## BT_4593 – YbbR-like domain-containing protein, Bacteroides thetaiotaomicron

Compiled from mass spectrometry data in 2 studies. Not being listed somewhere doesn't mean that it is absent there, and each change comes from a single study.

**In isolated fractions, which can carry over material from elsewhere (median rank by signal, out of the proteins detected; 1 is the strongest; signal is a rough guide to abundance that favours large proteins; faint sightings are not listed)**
cultured cells, membranes — rank 760 of 3200 (1 study)

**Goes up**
BT1221 (G6PDH) deletion vs wild type, in whole cells of Bacteroides thetaiotaomicron VPI-5482: 2.1x (n=6)
rokA (glucokinase) deletion vs wild type, in whole cells of Bacteroides thetaiotaomicron VPI-5482: 2.2x (n=5)